Xenopus laevis Fanconi anemia complementation group A (fanca)

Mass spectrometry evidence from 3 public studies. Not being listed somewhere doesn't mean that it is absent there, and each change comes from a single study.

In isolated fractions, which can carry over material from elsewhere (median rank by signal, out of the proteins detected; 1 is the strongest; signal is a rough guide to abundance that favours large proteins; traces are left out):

  egg extract, chromatin	#59 of 1100 (2 studies, 35 to 83)

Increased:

  sperm chromatin re-isolated from Xenopus laevis egg extract | UV-C irradiated DNA vs untreated DNA | 3.8× (n=4)
  chromatin-bound proteins from sperm chromatin incubated in Xenopus laevis egg extract | UV-C (2000 J/m2) treated vs untreated sperm chromatin, both in mock-depleted extract | 2× (n=4)

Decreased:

  chromatin-bound proteins from sperm chromatin incubated in Xenopus laevis egg extract | Polk depletion vs mock depletion, on UV-C treated sperm chromatin | 11× (n=4)

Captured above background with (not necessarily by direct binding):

  antibody pull-downs from Xenopus laevis egg extract | SCAI-N antibody pull-down vs control IgG | 7.8× (n=4)
  antibody pull-downs from Xenopus laevis egg extract | SCAI-C antibody pull-down vs control IgG | 15× (n=4)
  DNA-bead pull-downs from Xenopus laevis egg extract | DNA beads vs control | 8.4× (n=4)